**STUB1 Uncharacterized protein, Cavia porcellus**

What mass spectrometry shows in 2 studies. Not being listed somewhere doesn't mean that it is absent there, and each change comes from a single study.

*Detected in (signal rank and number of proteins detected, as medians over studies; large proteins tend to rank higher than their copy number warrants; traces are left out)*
• retina  #1600 of 6600 (1 study)
• choroid  #2200 of 6700 (1 study)
• sclera  #2600 of 6100 (1 study)

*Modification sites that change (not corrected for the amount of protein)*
• S19 phosphorylation (XP_003478472.1): aortic constriction plus isoproterenol heart failure vs sham control [left ventricle free wall of guinea pig hearts]: 1.4× lower (n=4)